## POLR1D – DNA-directed RNA polymerases I and III subunit RPAC2 in Sus scrofa

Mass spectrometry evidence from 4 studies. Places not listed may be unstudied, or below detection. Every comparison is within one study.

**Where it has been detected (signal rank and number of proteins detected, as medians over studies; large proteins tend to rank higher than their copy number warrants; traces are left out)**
* granulosa cells | #1600 of 3100 (1 study)
* pancreas | #2600 of 6500 (2 studies, 1800 to 3400)
* pancreatic ductal organoids | #3000 of 8300 (1 study)